selB (Selenocysteine-specific translation elongation factor) in Pseudomonas putida

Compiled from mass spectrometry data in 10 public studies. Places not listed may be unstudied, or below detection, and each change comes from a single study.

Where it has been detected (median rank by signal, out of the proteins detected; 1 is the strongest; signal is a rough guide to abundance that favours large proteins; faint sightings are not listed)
• cultured cells | rank 1000 of 2000 (10 studies, middle half 940 to 1100)

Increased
• acetate vs glucose as carbon source, in Pseudomonas putida KT2440 wild-type strain cultures: 5.6x (n=3)
• glucose with acetate vs glucose alone, in Pseudomonas putida KT2440 wild-type strain cultures: 4.6x (n=3)

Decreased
• gacA deletion vs parent strain, in engineered Pseudomonas putida KT2440 strain 2162 cells: 1.8x (n=4)
• p-coumarate added to D-alanine and L-malate vs D-alanine and L-malate alone, in engineered Pseudomonas putida KT2440 strain grown in M9 minimal medium: 3.9x (n=3)
• isoprenol vs no isoprenol, in Pseudomonas putida KT2440 strain HGL0496 cultured in M9 glucose medium: 5.3x (n=3)
• isoprenol vs no isoprenol, in Pseudomonas putida KT2440 strain HGL0500 cultured in M9 glucose medium: 5.5x (n=3)
• 2 g/L isoprenol vs glucose, in Pseudomonas putida KT2440 wild-type cells carrying plasmid pTE518: 1.8x (n=2)